# ATP5PF (ATP synthase peripheral stalk subunit F6, mitochondrial) in Macaca fascicularis

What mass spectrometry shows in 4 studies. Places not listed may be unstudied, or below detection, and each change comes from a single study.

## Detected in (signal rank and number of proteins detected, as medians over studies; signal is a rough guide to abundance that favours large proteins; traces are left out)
- cerebral cortex | no. 660 of 5300 (1 study)
- sperm | no. 570 of 1500 (1 study)
- spinal cord | no. 1100 of 5200 (1 study)
- liver | no. 1700 of 4300 (1 study)

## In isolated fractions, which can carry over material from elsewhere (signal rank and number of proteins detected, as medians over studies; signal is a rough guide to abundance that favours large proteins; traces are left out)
- cerebral cortex, synaptosomes | no. 260 of 7900 (1 study)